PRPF6 – Pre-mRNA-processing factor 6, Gallus gallus

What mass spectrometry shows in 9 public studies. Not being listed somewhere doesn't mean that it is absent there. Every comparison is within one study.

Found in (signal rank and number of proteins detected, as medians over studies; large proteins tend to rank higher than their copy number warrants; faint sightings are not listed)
DT40 cells: no. 520 of 5100 (2 studies, 430 to 610)
bursa of Fabricius (Gallus gallus with Reticuloendotheliosis virus): no. 1000 of 5600 (1 study)
chondrogenic micromass culture: no. 1100 of 5900 (1 study)
midbrain: no. 1200 of 5800 (1 study)
embryonic fibroblasts: no. 870 of 2300 (1 study)
brain: no. 1800 of 6300 (1 study)
liver: no. 1900 of 5300 (1 study)

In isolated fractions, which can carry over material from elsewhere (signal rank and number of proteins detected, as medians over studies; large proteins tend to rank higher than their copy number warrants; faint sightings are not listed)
DT40 cells, chromatin: no. 130 of 4200 (1 study)

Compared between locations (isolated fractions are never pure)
Gallus gallus embryo cells | migrasomes (collagen) vs cell body | 1.7-fold lower (n=3)
Gallus gallus embryo cells | migrasomes (trypsin) vs cell body | 1.7-fold lower (n=2)